Mus musculus Cer1, Cerberus

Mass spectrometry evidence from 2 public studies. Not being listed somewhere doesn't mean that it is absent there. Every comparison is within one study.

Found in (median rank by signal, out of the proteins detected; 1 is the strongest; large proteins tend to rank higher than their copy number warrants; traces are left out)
- somites — #4300 of 7500 (1 study)
- posterior presomitic mesoderm — #4500 of 7800 (1 study)
- embryo — #3900 of 5700 (1 study)
- anterior presomitic mesoderm — #4700 of 7500 (1 study)